== pdxT (Pyridoxal 5'-phosphate synthase subunit PdxT) in Bacillus subtilis [P37528] ==

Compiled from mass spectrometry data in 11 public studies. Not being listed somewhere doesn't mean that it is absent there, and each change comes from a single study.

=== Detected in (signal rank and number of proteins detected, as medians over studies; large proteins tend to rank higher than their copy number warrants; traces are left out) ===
pellicle biofilm  rank 290 of 2500 (1 study)
spores  rank 410 of 1500 (2 studies, 400 to 420)
spores and germinating cells  rank 410 of 1500 (1 study)
cultured cells  rank 500 of 1700 (7 studies, 280 to 1000)